Cpne6 (Copine-6), Mus musculus

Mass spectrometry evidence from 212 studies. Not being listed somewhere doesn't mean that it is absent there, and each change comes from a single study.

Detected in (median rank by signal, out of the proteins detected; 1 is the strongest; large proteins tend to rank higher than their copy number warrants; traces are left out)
- hippocampal CA pyramidal cell layer  rank 120 of 3800 (1 study)
- olfactory bulb  rank 160 of 3600 (3 studies, 140 to 220)
- dentate gyrus granule cell layer  rank 160 of 3700 (1 study)
- peripheral nerve  rank 160 of 2900 (1 study)
- hippocampus  rank 210 of 4100 (49 studies, middle half 170 to 270)
- dentate gyrus  rank 220 of 3800 (2 studies, 160 to 270)
- dorsal root ganglion  rank 450 of 7900 (3 studies, 350 to 540)
- corpus callosum  rank 430 of 5100 (2 studies, 380 to 480)
- sciatic nerve  rank 460 of 5500 (6 studies, 190 to 670)
- prefrontal cortex  rank 560 of 5600 (4 studies, 440 to 750)
- forebrain excitatory neurons  rank 510 of 4700 (1 study)
- brain  rank 530 of 4400 (45 studies, middle half 450 to 850)
- cerebral cortex  rank 620 of 4500 (15 studies, middle half 500 to 800)
- cortex  rank 590 of 3400 (4 studies, 400 to 650)
- hypothalamus  rank 650 of 3900 (9 studies, middle half 570 to 710)
- circle of Willis  rank 660 of 4000 (1 study)
- frontal cortex  rank 740 of 4200 (3 studies, 290 to 820)
- cultured hippocampal neurons  rank 760 of 4400 (1 study)
- striatum  rank 870 of 5100 (9 studies, middle half 740 to 1100)
- hippocampal slice culture  rank 520 of 1800 (1 study)
- thalamus  rank 920 of 5200 (2 studies, 820 to 1000)
- medial prefrontal cortex  rank 650 of 2400 (1 study)
- brainstem  rank 1000 of 5000 (2 studies, 940 to 1100)
- midbrain  rank 1200 of 5100 (1 study)
- spinal cord  rank 930 of 3300 (6 studies, 520 to 1800)
- nucleus accumbens  rank 680 of 1700 (4 studies, 570 to 810)
- caudate putamen  rank 630 of 1500 (1 study)
- ventral tegmental area  rank 950 of 3200 (1 study)
- ventral mesencephalon  rank 740 of 1500 (1 study)
- retina  rank 1300 of 4500 (12 studies, middle half 940 to 1500)
- medial forebrain bundle  rank 790 of 1500 (1 study)
- neural retina  rank 1600 of 6200 (2 studies, 1400 to 1900)
- forebrain  rank 1600 of 4700 (2 studies, 470 to 2700)
- motor cortex  rank 1100 of 2100 (1 study)
- cortico-hippocampal neurons  rank 1700 of 3800 (1 study)
- hippocampal neurons  rank 2600 of 7300 (2 studies, 2300 to 2800)
- astrocytes  rank 2700 of 6200 (1 study)
- mixed forebrain culture  rank 2100 of 3300 (1 study)
- cerebellum  rank 3000 of 6600 (5 studies, 1500 to 4500)
- kidney  rank 4200 of 11000 (1 study)
- hippocampal graft (Homo sapiens with Mus musculus)  rank 3600 of 7600 (1 study)
- primary neurons  rank 4100 of 9200 (1 study)
- cortical neurons  rank 3300 of 5900 (2 studies, 1800 to 4800)
- microglia  rank 3300 of 5800 (4 studies, 2200 to 4100)
- spleen  rank 5200 of 8300 (1 study)

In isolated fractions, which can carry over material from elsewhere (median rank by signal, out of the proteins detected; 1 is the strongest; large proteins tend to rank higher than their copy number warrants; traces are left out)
- hippocampus, cytosol  rank 160 of 7800 (1 study)
- hippocampus, P2 membrane fraction  rank 150 of 2900 (1 study)
- brain, myelin  rank 120 of 1600 (1 study)
- retina, membranes  rank 210 of 4200 (1 study)
- hippocampus, soluble fraction  rank 130 of 1500 (1 study)
- hippocampus, synaptosomes  rank 220 of 3900 (6 studies, 110 to 600)
- hippocampus, FACS-sorted mossy fiber synaptosomes  rank 180 of 2400 (1 study)
- brain, synaptoneurosomes  rank 240 of 4300 (1 study)
- cerebral cortex, synaptoneurosomes  rank 340 of 8600 (1 study)
- striatum, synaptosomes  rank 340 of 7800 (1 study)
- tail tendon, soluble fraction  rank 200 of 2500 (1 study)
- cerebral cortex, cytosol  rank 420 of 8200 (1 study)
- brain and spinal cord, myelin  rank 330 of 4400 (1 study)
- hippocampus, plaque penumbra 1  rank 96 of 360 (1 study)
- hippocampus, plaque penumbra 2  rank 130 of 440 (1 study)
- brain, extracellular vesicles  rank 280 of 1700 (4 studies, 230 to 360)
- brain, synaptic vesicles  rank 390 of 3100 (1 study)
- cerebral cortex, synaptosomes  rank 590 of 6400 (2 studies, 480 to 690)
- cerebral cortex, synaptic membranes  rank 280 of 1100 (1 study)
- brain, membranes  rank 590 of 4000 (2 studies, 240 to 950)
- inferior colliculus, synaptosome-enriched P2 fraction  rank 700 of 4700 (1 study)
- synaptosomes  rank 630 of 3000 (1 study)
- brain, mitochondria  rank 620 of 2400 (1 study)
- hippocampus, synaptic membranes  rank 830 of 2900 (1 study)
- cortical neuron soma, soma  rank 1400 of 5800 (1 study)

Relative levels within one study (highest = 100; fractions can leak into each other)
- brain 100, liver 9, kidney 8
- hippocampus 100, cerebral cortex 38, cerebellum 11
- brain 100, liver 24, kidney 17
- brain 100, subcutaneous white adipose tissue 14
- sciatic nerve 100, dorsal root ganglion 95, dorsal spinal cord 55, paw skin 3
- hippocampus 100, septum 78, olfactory bulb 68, frontal cortex 41, down to cerebellum 6

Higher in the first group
- 4 weeks vs 1 week of age — brain of C57BL/6J mice — 2-fold (n=9)
- rd10 retinal degeneration vs wild type — retinas of young adult C57BL/6J mice raised in the dark until P28 then in cyclic light — 1.8-fold (n=6)

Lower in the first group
- aged vs postnatal day 25 — brain of mice — 2.6-fold (n=3)
- heterozygous Chchd10 mutant knock-in vs wild type — heart tissue of mice — 1.3-fold (n=4)
- GSK2606414 vs vehicle in rTg4510 tau transgenic mice — hippocampus of female mice treated for about a month from 4 months of age — 1.4-fold (n=4)

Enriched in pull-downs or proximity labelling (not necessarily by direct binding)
- light irradiation (100 mA) vs no light — biotin-labeled proteins enriched from mouse cerebellum after in vivo photo-proximity labeling with GRID2 nanobody Nb381-DBF and labeling reagent 2 — quantified only in light 100 mA (n=2)

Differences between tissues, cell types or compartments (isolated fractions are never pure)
- brain capillary fraction vs whole brain lysate — Mus musculus — 4.7-fold lower (n=4)
- isolated brain endothelial cells vs full brain tissue — Mus musculus — 120-fold lower (n=4)
- cerebellum vs hippocampus, males — Mus musculus synaptic membranes — 19-fold lower (n=4)
- cerebellum vs frontal cortex — Mus musculus — 6-fold lower (n=8)
- cTECs vs mTECs — Mus musculus — 1.5-fold lower (n=3)
- dorsal spinal cord vs dorsal root ganglia — Mus musculus — 1.7-fold lower (n=6)
- hippocampus vs cerebral cortex — Mus musculus — 2.9-fold higher (n=16)
- kidney vs brain — Mus musculus — 12-fold lower (n=2)
- kidney vs brain — Mus musculus — 6-fold lower (n=2)
- liver vs brain — Mus musculus — 12-fold lower (n=2)
- liver vs brain — Mus musculus — 4.3-fold lower (n=2)

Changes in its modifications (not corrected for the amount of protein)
- S330 phosphorylation (Q9Z140): TrkC D240A;D242A knock-in vs wild type — cortex of 4-6 week-old mice — 1.6-fold lower (n=4)